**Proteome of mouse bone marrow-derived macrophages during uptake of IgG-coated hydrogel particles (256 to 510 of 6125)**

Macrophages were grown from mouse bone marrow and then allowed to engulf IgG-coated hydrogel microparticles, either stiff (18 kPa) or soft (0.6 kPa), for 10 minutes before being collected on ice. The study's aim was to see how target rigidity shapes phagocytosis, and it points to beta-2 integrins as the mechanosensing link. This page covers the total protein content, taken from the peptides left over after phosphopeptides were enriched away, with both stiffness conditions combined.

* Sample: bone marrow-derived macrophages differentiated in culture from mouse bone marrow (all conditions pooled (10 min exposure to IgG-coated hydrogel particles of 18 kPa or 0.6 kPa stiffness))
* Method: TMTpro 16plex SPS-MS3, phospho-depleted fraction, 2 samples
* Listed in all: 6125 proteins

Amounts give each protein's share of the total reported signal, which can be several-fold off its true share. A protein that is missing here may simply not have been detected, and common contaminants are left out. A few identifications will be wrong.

256. Usp7 (Ubiquitin carboxyl-terminal hydrolase 7) — 0.064%
257. Ncf2 (Neutrophil cytosolic factor 2) — 0.064%
258. Dpysl2 (Dihydropyrimidinase-related protein 2) — 0.064%
259. Iqgap2 (Ras GTPase-activating-like protein IQGAP2) — 0.064%
260. Hnrnpm (Heterogeneous nuclear ribonucleoprotein M) — 0.064%
261. Naa15 (N-alpha-acetyltransferase 15, NatA auxiliary subunit) — 0.064%
262. Vars (GST C-terminal domain-containing protein) — 0.064%
263. Sf3b1 (Splicing factor 3B subunit 1) — 0.064%
264. Uap1l1 (UDP-N-acetylhexosamine pyrophosphorylase-like protein 1) — 0.064%
265. Pa2g4 (Proliferation-associated protein 2G4) — 0.063%
266. Lrpprc (Leucine-rich PPR motif-containing protein, mitochondrial) — 0.063%
267. Serpinb6a (Serine (or cysteine) peptidase inhibitor, clade B, member 6a) — 0.063%
268. Rars1 (Arginine--tRNA ligase, cytoplasmic) — 0.063%
269. Eif3b (Eukaryotic translation initiation factor 3 subunit B) — 0.063%
270. Usp9x (Probable ubiquitin carboxyl-terminal hydrolase FAF-X) — 0.063%
271. Csde1 (Uncharacterized protein) — 0.063%
272. G6pdx (Glucose-6-phosphate 1-dehydrogenase) — 0.063%
273. Nup205 (MCG21756, isoform CRA_b) — 0.063%
274. Lipa (Lipase) — 0.063%
275. Hk1 (Hexokinase 1, isoform CRA_f) — 0.063%
276. Pfkp (ATP-dependent 6-phosphofructokinase, platelet type) — 0.062%
277. Mrc1 (Macrophage mannose receptor 1) — 0.062%
278. Psmd3 (PCI domain-containing protein) — 0.062%
279. Ckap4 (Cytoskeleton-associated protein 4) — 0.062%
280. Dhx15 (ATP-dependent RNA helicase DHX15) — 0.062%
281. Dennd4c (DENN domain-containing protein 4C) — 0.062%
282. Gars1 (Glycine--tRNA ligase) — 0.062%
283. Tgm2 (Protein-glutamine gamma-glutamyltransferase 2) — 0.062%
284. Efhd2 (EF-hand domain-containing protein D2) — 0.062%
285. Vwa5a (von Willebrand factor A domain-containing protein 5A) — 0.061%
286. Snx2 (Sorting nexin-2) — 0.061%
287. Ap3b1 (AP-3 complex subunit beta-1) — 0.061%
288. Shtn1 (Shootin-1) — 0.061%
289. Sec31a (Protein transport protein Sec31A) — 0.06%
290. Hnrnpl (Heterogeneous nuclear ribonucleoprotein L) — 0.06%
291. FAM120A (Constitutive coactivator of PPAR-gamma-like protein 1) — 0.06%
292. Mpp1 (55 kDa erythrocyte membrane protein) — 0.06%
293. Ankfy1 (Rabankyrin-5) — 0.06%
294. Bcap31 (B-cell receptor-associated protein 31) — 0.06%
295. Kif13b (Kinesin family member 13B) — 0.06%
296. Trip12 (E3 ubiquitin-protein ligase TRIP12) — 0.06%
297. Supt16 (SPT16, facilitates chromatin-remodeling subunit) — 0.06%
298. Psmd11 (MCG19050, isoform CRA_d) — 0.06%
299. Vav1 (Proto-oncogene vav) — 0.059%
300. Anxa6 (Annexin) — 0.059%
301. Rpl4 (Large ribosomal subunit protein uL4) — 0.059%
302. Tlr7 (Toll like receptor 7) — 0.059%
303. Niban2 (Protein Niban 2) — 0.059%
304. Gart (Trifunctional purine biosynthetic protein adenosine-3) — 0.059%
305. Tns3 (Tensin-3) — 0.059%
306. Pds5a (Sister chromatid cohesion protein PDS5 homolog A) — 0.059%
307. Pnp (Purine nucleoside phosphorylase) — 0.059%
308. Hmox1 (Uncharacterized protein) — 0.059%
309. Ubap2l (Ubiquitin-associated protein 2-like) — 0.059%
310. Eif3l (Eukaryotic translation initiation factor 3 subunit L) — 0.059%
311. Itgb1 (Integrin beta-1) — 0.058%
312. Rps3a (Small ribosomal subunit protein eS1) — 0.058%
313. Wdfy4 (WD repeat- and FYVE domain-containing protein 4) — 0.058%
314. Sf3b3 (Splicing factor 3b, subunit 3) — 0.058%
315. Pacsin2 (Protein kinase C and casein kinase substrate in neurons protein 2) — 0.058%
316. Abcf2 (ATP-binding cassette sub-family F member 2) — 0.058%
317. Larp1 (La-related protein 1) — 0.058%
318. Adss1 (Adenylosuccinate synthetase isozyme 1) — 0.058%
319. Rps3 (Ribosomal protein S3) — 0.058%
320. Ap2a2 (AP-2 complex subunit alpha) — 0.057%
321. Coro7 (Coronin-7) — 0.057%
322. Uso1 (General vesicular transport factor p115) — 0.057%
323. Osbpl8 (Oxysterol-binding protein-related protein 8) — 0.057%
324. Atp6v1b2 (V-type proton ATPase subunit B, brain isoform) — 0.057%
325. Tufm (Elongation factor Tu, mitochondrial) — 0.057%
326. Gnai2 (Guanine nucleotide-binding protein G(i) subunit alpha-2) — 0.057%
327. Psme1 (Proteasome activator complex subunit 1) — 0.057%
328. Huwe1 (E3 ubiquitin-protein ligase HUWE1) — 0.057%
329. Elmo1 (Engulfment and cell motility protein 1) — 0.056%
330. Ilk (Scaffold protein ILK) — 0.056%
331. Ganab (Alpha glucosidase 2 alpha neutral subunit) — 0.056%
332. Chil3 (Chitinase-like protein 3) — 0.056%
333. Ap2b1 (AP complex subunit beta) — 0.056%
334. Cad (Multifunctional protein CAD) — 0.056%
335. Eef1d (Elongation factor 1-delta) — 0.056%
336. Cul4b (Cullin-4B) — 0.056%
337. Arhgap25 (Rho GTPase-activating protein 25) — 0.056%
338. Pfn1 (Profilin) — 0.055%
339. Dpp3 (Dipeptidyl peptidase 3) — 0.055%
340. Rpn2 (Dolichyl-diphosphooligosaccharide--protein glycosyltransferase subunit 2) — 0.055%
341. Gspt1 (Eukaryotic peptide chain release factor GTP-binding subunit ERF3A) — 0.055%
342. Sh3kbp1 (SH3 domain-containing kinase-binding protein 1) — 0.055%
343. Sdha (Succinate dehydrogenase [ubiquinone] flavoprotein subunit, mitochondrial) — 0.055%
344. Stag2 (Cohesin subunit SA-2) — 0.055%
345. Srp54 (Signal recognition particle subunit SRP54) — 0.055%
346. Ywhah (14-3-3 protein eta) — 0.055%
347. Washc2 (WASH complex subunit 2) — 0.054%
348. Itga5 (Integrin alpha 5 (Fibronectin receptor alpha)) — 0.054%
349. Actr3 (Uncharacterized protein) — 0.054%
350. Gnb2 (Guanine nucleotide-binding protein G(I)/G(S)/G(T) subunit beta-2) — 0.054%
351. Erp29 (Endoplasmic reticulum resident protein 29) — 0.054%
352. Hexb (Beta-hexosaminidase subunit beta) — 0.054%
353. Acsl4 (Long-chain-fatty-acid--CoA ligase 4) — 0.054%
354. Ahcy (Adenosylhomocysteinase) — 0.054%
355. Bzw1 (Basic leucine zipper and W2 domain-containing protein 1) — 0.054%
356. Myo1e (Unconventional myosin-Ie) — 0.054%
357. Rack1 (Small ribosomal subunit protein RACK1) — 0.054%
358. Fnbp1 (Formin-binding protein 1) — 0.054%
359. Trim25 (E3 ubiquitin/ISG15 ligase TRIM25) — 0.054%
360. Sf3b2 (Splicing factor 3B subunit 2) — 0.053%
361. Serbp1 (SERPINE1 mRNA-binding protein 1) — 0.053%
362. Pdia6 (Protein disulfide-isomerase A6) — 0.053%
363. Hsph1 (Heat shock protein 105 kDa) — 0.053%
364. Cnot1 (CCR4-NOT transcription complex subunit 1) — 0.053%
365. Lta4h (Leukotriene A-4 hydrolase) — 0.053%
366. Hmha1 (Histocompatibility (Minor) HA-1, isoform CRA_a) — 0.053%
367. Acin1 (Apoptotic chromatin condensation inducer in the nucleus) — 0.053%
368. Inf2 (Inverted formin-2) — 0.053%
369. Mki67 (Proliferation marker protein Ki-67) — 0.052%
370. Psmd1 (26S proteasome non-ATPase regulatory subunit 1) — 0.052%
371. Hnrnpa2b1 (Heterogeneous nuclear ribonucleoproteins A2/B1) — 0.052%
372. Lyz2 (Lysozyme C-2) — 0.052%
373. Copg1 (Coatomer subunit gamma-1) — 0.052%
374. Nrdc (Nardilysin) — 0.052%
375. Npm1 (Nucleophosmin) — 0.052%
376. Arcn1 (Coatomer subunit delta) — 0.052%
377. Uba2 (SUMO-activating enzyme subunit 2) — 0.052%
378. Nherf1 (Na(+)/H(+) exchange regulatory cofactor NHE-RF1) — 0.052%
379. Eif5 (Eukaryotic translation initiation factor 5) — 0.051%
380. Upf1 (Regulator of nonsense transcripts 1) — 0.051%
381. Pak2 (Serine/threonine-protein kinase PAK 2) — 0.051%
382. Tnpo1 (Transportin-1) — 0.051%
383. Taok3 (Serine/threonine-protein kinase TAO3) — 0.051%
384. Hnrnpk (Heterogeneous nuclear ribonucleoprotein K) — 0.051%
385. Stmn1 (Stathmin) — 0.05%
386. Pcbp1 (Poly(rC)-binding protein 1) — 0.05%
387. Cul1 (Cullin-1) — 0.05%
388. Etf1 (eRF1_1 domain-containing protein) — 0.05%
389. Hnrnpul2 (Heterogeneous nuclear ribonucleoprotein U-like protein 2) — 0.05%
390. Baz1b (Tyrosine-protein kinase BAZ1B) — 0.05%
391. Lrrfip1 (Leucine-rich repeat flightless-interacting protein 1) — 0.05%
392. Vps41 (Vacuolar protein sorting-associated protein 41 homolog) — 0.05%
393. RTRAF (RNA transcription, translation and transport factor protein) — 0.05%
394. Rps12 (40S ribosomal protein S12) — 0.05%
395. Hadhb (Trifunctional enzyme subunit beta, mitochondrial) — 0.05%
396. Ap2a1 (AP-2 complex subunit alpha-1) — 0.05%
397. Rdx (Radixin) — 0.05%
398. Eif3d (Eukaryotic translation initiation factor 3 subunit D) — 0.05%
399. Caprin1 (Caprin-1) — 0.05%
400. Mcm2 (DNA replication licensing factor MCM2) — 0.05%
401. Srrm2 (Serine/arginine repetitive matrix protein 2) — 0.049%
402. Man2a1 (Alpha-mannosidase 2) — 0.049%
403. Farsb (B5 domain-containing protein) — 0.049%
404. Hmox2 (Heme oxygenase) — 0.049%
405. Txnrd1 (Thioredoxin reductase 1, cytoplasmic) — 0.049%
406. Vdac2 (Voltage-dependent anion-selective channel protein 2) — 0.049%
407. Ppp2r1a (Serine/threonine-protein phosphatase 2A 65 kDa regulatory subunit A alpha isoform) — 0.049%
408. Nup98 (Nuclear pore complex protein Nup98-Nup96) — 0.049%
409. Top1 (DNA topoisomerase 1) — 0.049%
410. Ugp2 (UTP--glucose-1-phosphate uridylyltransferase) — 0.049%
411. Kars (Lysine--tRNA ligase) — 0.049%
412. Swap70 (Switch-associated protein 70) — 0.049%
413. Septin9 (Septin-9) — 0.049%
414. Rab7 (Ras-related protein Rab-7a) — 0.049%
415. Akr1a1 (Aldo-keto reductase family 1, member A4 (Aldehyde reductase)) — 0.049%
416. Asl (Argininosuccinate lyase) — 0.048%
417. Fkbp4 (Peptidyl-prolyl cis-trans isomerase FKBP4) — 0.048%
418. Nup93 (Nuclear pore complex protein Nup93) — 0.048%
419. Psmc1 (26S proteasome regulatory subunit 4) — 0.048%
420. Trim28 (Tripartite motif-containing 28) — 0.048%
421. Atp6v1h (V-type proton ATPase subunit H) — 0.048%
422. Plxnb2 (Plexin-B2) — 0.048%
423. Sec23b (Protein transport protein SEC23) — 0.048%
424. Eef1b (Elongation factor 1-beta) — 0.048%
425. Nars (Asparagine--tRNA ligase, cytoplasmic) — 0.048%
426. Ascc3 (Activating signal cointegrator 1 complex subunit 3) — 0.048%
427. Rps19 (Small ribosomal subunit protein eS19) — 0.048%
428. Khsrp (Far upstream element-binding protein 2) — 0.048%
429. Lasp1 (LIM and SH3 protein 1, isoform CRA_b) — 0.048%
430. Ptbp1 (Polypyrimidine tract-binding protein 1) — 0.048%
431. Rps27a (Ubiquitin-ribosomal protein eS31 fusion protein) — 0.048%
432. Psmc2 (26S proteasome regulatory subunit 7) — 0.048%
433. Ctnnd1 (Catenin delta-1) — 0.048%
434. Smarca5 (SWI/SNF-related matrix-associated actin-dependent regulator of chromatin subfamily A member 5) — 0.048%
435. Anxa3 (Annexin A3) — 0.048%
436. Ap2m1 (Adaptor protein complex AP-2, mu1) — 0.047%
437. Cpd (Carboxypeptidase D) — 0.047%
438. Atic (Bifunctional purine biosynthesis protein ATIC) — 0.047%
439. Siglec1 (Sialic acid binding Ig-like lectin 1, sialoadhesin, isoform CRA_b) — 0.047%
440. Nsun2 (SAM_MT_RSMB_NOP domain-containing protein) — 0.047%
441. Rpl3 (Uncharacterized protein) — 0.047%
442. Rps7 (40S ribosomal protein S7) — 0.047%
443. Impdh2 (Inosine-5'-monophosphate dehydrogenase) — 0.047%
444. Pdcd11 (Protein RRP5 homolog) — 0.047%
445. Phgdh (D-3-phosphoglycerate dehydrogenase) — 0.047%
446. Wnk1 (Serine/threonine-protein kinase WNK1) — 0.047%
447. Slk (STE20-like serine/threonine-protein kinase) — 0.047%
448. Clic4 (Chloride intracellular channel protein 4) — 0.047%
449. Smarca4 (SWI/SNF-related matrix-associated actin-dependent regulator of chromatin subfamily A member 4) — 0.047%
450. Dnm2 (Dynamin-2) — 0.047%
451. Ola1 (Obg-like ATPase 1) — 0.047%
452. Yars1 (Tyrosine--tRNA ligase, cytoplasmic) — 0.047%
453. Trappc8 (Trafficking protein particle complex 8) — 0.047%
454. Ogt (UDP-N-acetylglucosamine--peptide N-acetylglucosaminyltransferase 110 kDa subunit) — 0.047%
455. Apobr (Apolipoprotein B receptor) — 0.046%
456. Hk3 (Uncharacterized protein) — 0.046%
457. Myo1c (Unconventional myosin-Ic) — 0.046%
458. Rpl30 (Large ribosomal subunit protein eL30) — 0.046%
459. Hnrnpa1 (Heterogeneous nuclear ribonucleoprotein A1) — 0.046%
460. Calu (Calumenin, isoform CRA_a) — 0.046%
461. Qars1 (Glutamine--tRNA ligase) — 0.046%
462. Hnrnpab (Heterogeneous nuclear ribonucleoprotein A/B, isoform CRA_c) — 0.046%
463. Gak (Cyclin-G-associated kinase) — 0.046%
464. Prkcd (Protein kinase C delta type) — 0.046%
465. Ppib (Peptidyl-prolyl cis-trans isomerase B) — 0.046%
466. Ddx46 (Probable ATP-dependent RNA helicase DDX46) — 0.046%
467. Actr2 (Actin-related protein 2) — 0.046%
468. Polr2a (DNA-directed RNA polymerase subunit) — 0.046%
469. Ctss (Cathepsin S) — 0.046%
470. Mcm5 (DNA replication licensing factor MCM5) — 0.046%
471. Eif3e (Eukaryotic translation initiation factor 3 subunit E) — 0.046%
472. Thrap3 (Thyroid hormone receptor-associated protein 3) — 0.045%
473. Ncf1 (Neutrophil cytosol factor 1) — 0.045%
474. Alcam (CD166 antigen) — 0.045%
475. Arhgef2 (Rho guanine nucleotide exchange factor 2) — 0.045%
476. Prdx6 (Peroxiredoxin-6) — 0.045%
477. Oas3 (2'-5'-oligoadenylate synthase 3) — 0.045%
478. Tpm3 (Tpm3 protein) — 0.045%
479. Hsd17b4 (Peroxisomal multifunctional enzyme type 2) — 0.045%
480. Washc5 (WASH complex subunit 5) — 0.045%
481. Fth1 (Ferritin heavy chain) — 0.045%
482. Psmc3 (26S proteasome regulatory subunit 6A) — 0.045%
483. Arf3 (ADP-ribosylation factor 3) — 0.045%
484. Smarcc2 (SWI/SNF complex subunit SMARCC2) — 0.045%
485. Vcpip1 (Deubiquitinating protein VCIP135) — 0.045%
486. Hnrnpc (Heterogeneous nuclear ribonucleoproteins C1/C2) — 0.045%
487. Scp2 (Sterol carrier protein 2) — 0.045%
488. Apbb1ip (Amyloid beta (A4) protein-binding, family B, member 1 interacting protein) — 0.045%
489. Mroh1 (Maestro heat-like repeat-containing protein family member 1) — 0.045%
490. Vps39 (Vam6/Vps39-like protein) — 0.044%
491. Slc3a2 (Amino acid transporter heavy chain SLC3A2) — 0.044%
492. Atp13a1 (Endoplasmic reticulum transmembrane helix translocase) — 0.044%
493. Csf1r (Macrophage colony-stimulating factor 1 receptor) — 0.044%
494. Rrm1 (Ribonucleoside-diphosphate reductase) — 0.044%
495. Rps9 (Small ribosomal subunit protein uS4) — 0.044%
496. Srgap2 (SLIT-ROBO Rho GTPase-activating protein 2) — 0.044%
497. AI607873 (Interferon-activated gene 207) — 0.044%
498. Nomo1 (BOS complex subunit NOMO1) — 0.044%
499. Usp14 (Ubiquitin carboxyl-terminal hydrolase) — 0.044%
500. Pik3ap1 (Phosphoinositide 3-kinase adapter protein 1) — 0.044%
501. Rap1gds1 (Rap1 GTPase-GDP dissociation stimulator 1) — 0.044%
502. Niban1 (Protein Niban 1) — 0.044%
503. Atp5c1 (ATP synthase subunit gamma) — 0.044%
504. Usp5 (Ubiquitin carboxyl-terminal hydrolase) — 0.044%
505. Nans (N-acetylneuraminate-9-phosphate synthase) — 0.044%
506. Usp4 (Ubiquitin carboxyl-terminal hydrolase 4) — 0.044%
507. Mdh1 (Malate dehydrogenase, cytoplasmic) — 0.043%
508. Gapvd1 (GTPase-activating protein and VPS9 domain-containing protein 1) — 0.043%
509. Skap2 (Src kinase-associated phosphoprotein 2) — 0.043%
510. Pmm2 (Phosphomannomutase) — 0.043%